AP2M1 AP-2 complex subunit mu, Felis catus

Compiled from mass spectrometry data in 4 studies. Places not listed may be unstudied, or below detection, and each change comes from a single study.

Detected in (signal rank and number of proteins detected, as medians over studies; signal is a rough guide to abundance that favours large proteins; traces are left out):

brain: no. 250 of 1300 (1 study)
renal medulla: no. 640 of 2400 (1 study)
renal cortex: no. 790 of 2600 (1 study)
oocytes: no. 1100 of 3200 (1 study)
connective tissue: no. 1100 of 1800 (1 study)